## Homo sapiens RPL5, Large ribosomal subunit protein uL18 [P46777] (entries 1 to 267 of 1335)

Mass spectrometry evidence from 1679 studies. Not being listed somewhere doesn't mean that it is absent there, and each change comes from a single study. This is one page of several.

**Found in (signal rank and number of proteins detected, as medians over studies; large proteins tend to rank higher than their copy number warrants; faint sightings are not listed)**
low-grade serous ovarian cancer cells	rank 26 of 3400 (1 study)
OCI cells	rank 33 of 2900 (1 study)
KMS-34 cells	rank 48 of 4700 (1 study)
HaCaT cells (Homo sapiens with Human alphaherpesvirus 1)	rank 64 of 5800 (1 study)
U1 cells (Homo sapiens with Human immunodeficiency virus 1)	rank 74 of 6400 (1 study)
HEK293T cells (Homo sapiens with Severe acute respiratory syndrome coronavirus 2)	rank 67 of 5200 (1 study)
LS180 cells	rank 100 of 11000 (1 study)
urothelial cells (Homo sapiens with BK polyomavirus)	rank 87 of 7500 (1 study)
urothelial cells	rank 91 of 7500 (1 study)
DU145 cells	rank 85 of 6200 (2 studies, 50 to 120)
lung microvascular endothelial cells	rank 74 of 4600 (1 study)
renal proximal tubular epithelial cells	rank 95 of 7500 (1 study)
ACH-3P cells	rank 56 of 2600 (1 study)
renal proximal tubular epithelial cells (Homo sapiens with BK polyomavirus)	rank 96 of 7500 (1 study)
Ramos cells	rank 77 of 4500 (5 studies, 58 to 150)
double-positive cells	rank 89 of 5800 (1 study)
1321N1 cells	rank 120 of 11000 (1 study)
293T cells (Homo sapiens with Severe acute respiratory syndrome coronavirus 2)	rank 100 of 7600 (1 study)
kidney tubular epithelial cells	rank 120 of 9200 (1 study)
AC16 cells (Homo sapiens with Severe acute respiratory syndrome coronavirus 2)	rank 80 of 4400 (1 study)
MD55A3 cells	rank 110 of 7700 (1 study)
HFFF2 cells (Homo sapiens with Human betaherpesvirus 5)	rank 110 of 6800 (1 study)
BLM cells	rank 110 of 7700 (1 study)
H9 embryonic stem cells	rank 87 of 4600 (1 study)
SEM cells	rank 120 of 8100 (1 study)
SK-MEL-28 cells	rank 110 of 7000 (2 studies)
neurons	rank 100 of 5800 (1 study)
bone marrow plasma cells	rank 93 of 4900 (2 studies, 65 to 120)
tumor pericytes	rank 99 of 5600 (1 study)
SK-N-BE(2)-C cells	rank 91 of 4700 (1 study)
limbal epithelial stem cells	rank 85 of 4100 (1 study)
QBI-293 cells	rank 110 of 7000 (1 study)
TEX cells	rank 110 of 6800 (1 study)
cancer cell lines	rank 110 of 6900 (2 studies, 43 to 180)
telencephalic organoids	rank 110 of 5900 (1 study)
SW480 and SW620 cells	rank 85 of 3700 (1 study)
HCCLM3 cells	rank 110 of 5800 (1 study)
SK-N-SH cells (Homo sapiens with Severe acute respiratory syndrome coronavirus 2)	rank 100 of 4600 (1 study)
BxPC-3 cells	rank 85 of 3300 (3 studies, 84 to 140)
Hs 578T cells	rank 110 of 5600 (2 studies, 58 to 160)
SW48 cells	rank 87 of 3400 (1 study)
H460 cells	rank 100 of 4800 (2 studies, 89 to 120)
Huh7 cells (Homo sapiens with Severe acute respiratory syndrome coronavirus 2)	rank 120 of 5900 (2 studies, 90 to 140)
CHME3 cells	rank 94 of 3800 (1 study)
HEL cells	rank 110 of 5500 (1 study)
SK-MEL-147 cells	rank 140 of 8000 (1 study)
A549-ACE2 cells (Homo sapiens with Severe acute respiratory syndrome-related coronavirus)	rank 120 of 5700 (1 study)
SW480 cells	rank 130 of 6500 (9 studies, middle half 120 to 190)
LNCaP AI cells	rank 130 of 6700 (1 study)
WM-266-4 cells	rank 78 of 2500 (1 study)
lymphoma cell lines	rank 150 of 9100 (1 study)
A549-ACE2 cells	rank 120 of 5700 (3 studies, 110 to 190)
HK-2 cells (Homo sapiens with Severe acute respiratory syndrome coronavirus 2)	rank 100 of 4300 (1 study)
pericytes	rank 130 of 6500 (1 study)
fibroblasts (Homo sapiens with human cytomegalovirus)	rank 130 of 6600 (1 study)
BT40 cells	rank 110 of 4600 (1 study)
GAMG cells	rank 140 of 7000 (2 studies, 120 to 160)
HEK293T cells (Homo sapiens with Human immunodeficiency virus 1)	rank 46 of 800 (1 study)
MOLT-16 cells	rank 95 of 3400 (1 study)
giant cell tumor of bone cells	rank 140 of 7000 (1 study)
HEK293T cells (Homo sapiens with Human immunodeficiency virus 2)	rank 48 of 820 (1 study)
HFFF-TERT fibroblasts (Homo sapiens with Human betaherpesvirus 5)	rank 140 of 7000 (2 studies, 99 to 180)
prostate cancer organoids	rank 140 of 7100 (1 study)
NCI-H1568 cells	rank 140 of 7200 (1 study)
pancreatic neuroendocrine neoplasm	rank 140 of 7000 (1 study)
luminal progenitor cells	rank 130 of 5800 (1 study)
low-grade serous ovarian carcinoma cell lines	rank 130 of 5500 (1 study)
HMEC-1 cells	rank 100 of 3300 (1 study)
A549-ACE2 cells (Homo sapiens with Severe acute respiratory syndrome coronavirus 2)	rank 130 of 5700 (3 studies, 130 to 190)
HLE-B3 cells	rank 120 of 4600 (1 study)
SIG-M5 cells	rank 140 of 5800 (1 study)
gastric cancer cell lines	rank 150 of 7500 (1 study)
HFFF2 cells	rank 150 of 6700 (1 study)
A431/CCKBR cells	rank 110 of 3500 (1 study)
OSU-CLL cells	rank 52 of 840 (1 study)
SW1990 cells	rank 150 of 7000 (1 study)
iPSC-derived endothelial cells	rank 150 of 6700 (1 study)
Huh7 cells (Homo sapiens with SARS coronavirus)	rank 140 of 6500 (1 study)
HBEC3-KT cells	rank 120 of 4600 (1 study)
MV4-11 cells	rank 150 of 6300 (6 studies, 52 to 260)
ACHN cells	rank 110 of 3400 (1 study)
bladder cancer cell lines	rank 130 of 4900 (1 study)
cervical squamous cell carcinoma cells	rank 150 of 6300 (1 study)
MEG-01 cells	rank 160 of 7300 (2 studies, 98 to 220)
SiHa cells (Homo sapiens with Human papillomavirus type 16)	rank 120 of 3900 (1 study)
SK-MEL-2 cells	rank 150 of 6600 (1 study)
CD34+ hematopoietic stem/progenitor cells	rank 160 of 7000 (1 study)
MelJuSo cells	rank 130 of 5000 (2 studies, 120 to 150)
astrocytes (Homo sapiens with Severe acute respiratory syndrome coronavirus 2)	rank 140 of 5600 (1 study)
KCNR cells	rank 170 of 8700 (1 study)
LPS141 cells	rank 150 of 6600 (1 study)
WM239A cells	rank 160 of 7200 (1 study)
NCI-H1650 cells	rank 110 of 3300 (1 study)
LUHMES cells	rank 130 of 4700 (2 studies, 120 to 140)
RKO cells	rank 140 of 5200 (9 studies, middle half 100 to 310)
induced pluripotent stem cells	rank 160 of 7000 (20 studies, middle half 88 to 230)
293T cells	rank 140 of 5400 (2 studies, 99 to 180)
colorectal cancer organoids	rank 150 of 6200 (3 studies, 150 to 170)
SCC13 cells	rank 120 of 4400 (1 study)
OCI-AML2 cells	rank 140 of 5200 (2 studies, 110 to 170)
osteosarcoma cells	rank 160 of 7100 (1 study)
HAP1 cells	rank 160 of 7000 (12 studies, middle half 130 to 230)
CCRF-CEM cells	rank 120 of 3600 (1 study)
BJ-5ta cells	rank 150 of 6400 (1 study)
KBM-7 cells	rank 170 of 7500 (1 study)
CD4+CCR6+ T cells	rank 140 of 5000 (1 study)
astrocytes (Homo sapiens with Human immunodeficiency virus 1 with Severe acute respiratory syndrome coronavirus 2)	rank 140 of 5600 (1 study)
DAOY cells	rank 150 of 5900 (2 studies, 87 to 210)
KM12 cells	rank 140 of 5500 (2 studies, 120 to 160)
LS1034 cells	rank 170 of 7900 (1 study)
NCI-H1975 cells	rank 140 of 5500 (2 studies, 140 to 150)
patient-derived glioblastoma cells	rank 120 of 4100 (1 study)
OKF6/TERT1 cells	rank 130 of 4100 (1 study)
meibomian gland carcinoma cells	rank 120 of 3800 (1 study)
fibroblasts (Homo sapiens with Murine respirovirus)	rank 170 of 7300 (1 study)
NALM-6 cells	rank 180 of 8100 (1 study)
MUTZ-3 cells	rank 130 of 4200 (1 study)
patient-derived tumoroids	rank 160 of 6600 (1 study)
SK-N-SH cells (Homo sapiens with Japanese encephalitis virus)	rank 110 of 3200 (1 study)
SK-N-SH cells	rank 120 of 3300 (1 study)
A673 cells	rank 150 of 5900 (2 studies, 120 to 190)
MRC-5 cells (Homo sapiens with Simian adenovirus Y25 with Severe acute respiratory syndrome coronavirus 2)	rank 150 of 5900 (1 study)
WPMY-1 cells	rank 110 of 3100 (1 study)
SW620 cells	rank 140 of 5000 (6 studies, 96 to 250)
MAST109 cells	rank 190 of 8700 (1 study)
H1975 cells	rank 110 of 3000 (1 study)
MDA-MB-436 cells	rank 82 of 1600 (1 study)
T-REx-293 cells	rank 170 of 7100 (2 studies, 91 to 250)
SKOV3-IP1 cells	rank 160 of 6300 (1 study)
OECM-1 cells	rank 170 of 6700 (1 study)
SK-N-SH cells (Homo sapiens with West Nile virus)	rank 120 of 3200 (1 study)
A549 cells (Homo sapiens with Influenza B virus)	rank 150 of 5300 (1 study)
BT-549 cells	rank 160 of 5900 (4 studies, 110 to 570)
HL-60 cells	rank 140 of 4600 (6 studies, 79 to 240)
HT-1080 cells	rank 150 of 5000 (5 studies, 69 to 460)
choroid plexus organoids	rank 160 of 6300 (1 study)
N/TERT keratinocytes	rank 140 of 4700 (1 study)
22Rv1 cells	rank 150 of 5100 (9 studies, middle half 120 to 220)
P12-ICHIKAWA cells	rank 120 of 3300 (1 study)
A549 cells (Homo sapiens with Influenza A virus)	rank 180 of 7100 (4 studies, 100 to 220)
LS174T cells	rank 140 of 4700 (2 studies, 85 to 200)
bronchial epithelial cells (Homo sapiens with Severe acute respiratory syndrome-related coronavirus)	rank 160 of 5400 (1 study)
CD34+ bone marrow cells	rank 140 of 4100 (1 study)
RD cells	rank 190 of 7700 (2 studies, 110 to 260)
U-937 cells	rank 150 of 4900 (7 studies, 110 to 210)
GP2d cells	rank 170 of 6200 (1 study)
A549 cells (Homo sapiens with Simian adenovirus Y25 with Severe acute respiratory syndrome coronavirus 2)	rank 170 of 6400 (1 study)
143B cells	rank 140 of 4500 (1 study)
pancreas	rank 130 of 3600 (6 studies, 75 to 930)
mesenchymal stem cells	rank 150 of 4800 (4 studies, 75 to 340)
SK-N-BE(2) cells	rank 170 of 6600 (2 studies, 120 to 220)
SUM159PT cells	rank 160 of 5600 (6 studies, 95 to 720)
THP-1 cells (Homo sapiens with Semliki Forest virus)	rank 150 of 4900 (1 study)
LN-18 cells	rank 100 of 2300 (1 study)
trophectoderm-like cells	rank 200 of 8600 (1 study)
Huh1 cells	rank 170 of 5900 (2 studies, 140 to 200)
K029A cells	rank 180 of 6600 (1 study)
Huh7 cells	rank 180 of 6500 (14 studies, middle half 130 to 240)
HEK293 cells	rank 160 of 5300 (54 studies, middle half 120 to 190)
NCI-H2030 cells	rank 170 of 5600 (2 studies, 150 to 180)
Mast97 cells	rank 210 of 8700 (1 study)
C-28/I2 cells	rank 140 of 3800 (1 study)
enteroids	rank 180 of 6300 (1 study)
keratinocytes	rank 140 of 4100 (6 studies, 120 to 180)
HEK293T cells	rank 150 of 4700 (50 studies, middle half 110 to 210)
OCI-Ly1 cells	rank 200 of 7900 (1 study)
Huh7 xenograft tumor (Homo sapiens with Mus musculus)	rank 150 of 4400 (1 study)
H4 neuroglioma cells	rank 130 of 3500 (1 study)
HCT116 cells	rank 160 of 5100 (34 studies, middle half 120 to 210)
SD-1 cells	rank 170 of 5700 (1 study)
KG-1a cells	rank 180 of 6000 (1 study)
OCI-AML5 cells	rank 180 of 5900 (1 study)
A375 cells	rank 170 of 5500 (15 studies, middle half 130 to 290)
iPSC-derived cardiomyocyte differentiation culture	rank 150 of 4400 (1 study)
ECRF24 cells	rank 130 of 3300 (1 study)
LP-1 cells	rank 210 of 8100 (1 study)
KM12L4a cells	rank 170 of 5600 (1 study)
MKN cells	rank 110 of 2200 (1 study)
SCC61 cells	rank 130 of 3300 (1 study)
JeKo-1 cells	rank 170 of 5500 (1 study)
PLB-985 cells	rank 180 of 5900 (1 study)
HEL92.1.7 cells	rank 180 of 5800 (1 study)
Huh7 cells (Homo sapiens with MERS coronavirus)	rank 190 of 6900 (1 study)
ChiPS4 cells	rank 140 of 3900 (1 study)
Flp-In 293 cells	rank 200 of 7700 (1 study)
H1688 cells	rank 110 of 2200 (1 study)
HEK293A cells	rank 150 of 4400 (1 study)
KG-1 cells	rank 180 of 6000 (1 study)
A-498 cells	rank 170 of 5300 (2 studies, 130 to 210)
PSN1 cells	rank 220 of 8900 (1 study)
KM12C cells	rank 190 of 6800 (1 study)
RPTEC/TERT1 cells	rank 140 of 3300 (2 studies, 120 to 150)
naive pluripotent stem cells	rank 150 of 4300 (1 study)
A431 cells	rank 180 of 6200 (4 studies, 70 to 340)
iPSC-derived astrocytes (Homo sapiens with JC polyomavirus)	rank 200 of 7600 (1 study)
A549 cells	rank 180 of 6200 (33 studies, middle half 150 to 250)
ES-2 cells	rank 160 of 4800 (1 study)
OPM-2 cells	rank 210 of 8100 (1 study)
pericytes (Homo sapiens with Human immunodeficiency virus 1 with Severe acute respiratory syndrome coronavirus 2)	rank 190 of 6500 (1 study)
EGI-1 cells	rank 180 of 5800 (1 study)
GSC456 glioblastoma stem cells	rank 200 of 7000 (1 study)
naive T cells	rank 180 of 5400 (1 study)
H1944 cells	rank 120 of 2700 (1 study)
RCC4 cells	rank 190 of 6300 (1 study)
bone marrow mesenchymal stem cells	rank 150 of 4000 (3 studies, 150 to 380)
MDA-MB-468 cells	rank 180 of 5600 (5 studies, 120 to 810)
IMR-32 cells	rank 140 of 3200 (1 study)
ERα-CALUX cells	rank 160 of 4700 (1 study)
rectal cancer	rank 150 of 4000 (1 study)
MIA PaCa-2 cells	rank 170 of 5100 (13 studies, middle half 150 to 200)
UT-7 cells	rank 190 of 5900 (1 study)
HUVEC	rank 190 of 6000 (7 studies, 140 to 350)
HK-2 cells	rank 170 of 4600 (2 studies, 100 to 230)
SNU-423 cells	rank 200 of 6600 (1 study)
HEK293 Flp-In cells	rank 220 of 8400 (1 study)
Calu-3 cells (Homo sapiens with Severe acute respiratory syndrome coronavirus 2)	rank 210 of 7400 (4 studies, 170 to 260)
Mono-Mac-6 cells	rank 190 of 6000 (1 study)
pericytes (Homo sapiens with Severe acute respiratory syndrome coronavirus 2)	rank 200 of 6500 (1 study)
bronchial epithelial cells	rank 150 of 3700 (3 studies, 90 to 490)
MM6 cells	rank 190 of 5900 (1 study)
A549 cells (Homo sapiens with Human adenovirus C serotype 5)	rank 180 of 5600 (1 study)
H1792 cells	rank 130 of 2900 (1 study)
hESC-derived organoids	rank 210 of 7200 (1 study)
prostate cancer cells	rank 210 of 7100 (3 studies, 160 to 280)
HSMM-C3 cells	rank 160 of 4100 (1 study)
olfactory neuroepithelial cells	rank 140 of 2900 (1 study)
Jurkat cells	rank 180 of 5000 (20 studies, middle half 120 to 290)
MEL202 R625G-DEG cells	rank 220 of 7900 (1 study)
imBMEP-A cells	rank 150 of 3500 (1 study)
bronchial epithelial cells (Homo sapiens with Severe acute respiratory syndrome coronavirus 2)	rank 180 of 5400 (1 study)
SH-SY5Y cells	rank 210 of 7100 (16 studies, middle half 150 to 290)
NT2-D1 cells	rank 170 of 4800 (1 study)
Ishikawa cells	rank 180 of 5400 (2 studies, 130 to 240)
HUVEC-CS cells	rank 190 of 5900 (1 study)
DLD-1 cells	rank 160 of 3800 (9 studies, middle half 80 to 160)
NCH82 cells	rank 130 of 2600 (1 study)
AMO-1 cells	rank 160 of 3900 (2 studies, 83 to 230)
Ewing sarcoma cells	rank 220 of 7300 (1 study)
VCaP cells	rank 200 of 6300 (2 studies, 160 to 240)
OE33 cells	rank 170 of 4600 (2 studies, 150 to 200)
osteoblasts	rank 210 of 7100 (1 study)
K562 cells	rank 200 of 5900 (24 studies, middle half 140 to 280)
HMy2.C1R cells	rank 220 of 7700 (1 study)
NCI-H838 cells	rank 140 of 3100 (1 study)
OCI-AML3 cells	rank 170 of 4300 (3 studies, 110 to 220)
embryonic stem cells	rank 220 of 7200 (5 studies, 94 to 230)
ARPE-19 cells	rank 210 of 6600 (2 studies, 160 to 250)
A375R cells	rank 190 of 5600 (1 study)
THP-1 cells	rank 170 of 4400 (20 studies, middle half 140 to 220)
SKM-1 cells	rank 200 of 6000 (1 study)
HMC3 cells	rank 230 of 8100 (2 studies, 99 to 370)
peripheral blood leukemia cells	rank 200 of 5600 (3 studies, 190 to 270)
induced hepatocytes	rank 200 of 5900 (1 study)
adipose-derived stem cells	rank 140 of 3100 (1 study)
PC-3 and PC-3M cells	rank 130 of 2600 (1 study)
iPSC-derived midbrain progenitor cells	rank 210 of 6700 (1 study)
MDA-MB-231 cells	rank 170 of 4100 (40 studies, middle half 120 to 240)
Calu-3 cells	rank 230 of 7400 (2 studies, 220 to 230)
RD cells (Homo sapiens with Enterovirus A71)	rank 140 of 2600 (1 study)
neural stem cells	rank 240 of 8400 (2 studies, 200 to 290)
Expi293F cells	rank 160 of 3400 (1 study)
dermal fibroblasts	rank 190 of 5300 (10 studies, middle half 130 to 240)
OVCAR-3 cells	rank 230 of 7300 (3 studies, 190 to 390)
PEER cells	rank 160 of 3400 (1 study)
iPSC-derived myoblasts	rank 200 of 5700 (1 study)
BEAS-2B cells	rank 130 of 2500 (3 studies, 130 to 710)
AGS cells	rank 190 of 5300 (3 studies, 140 to 450)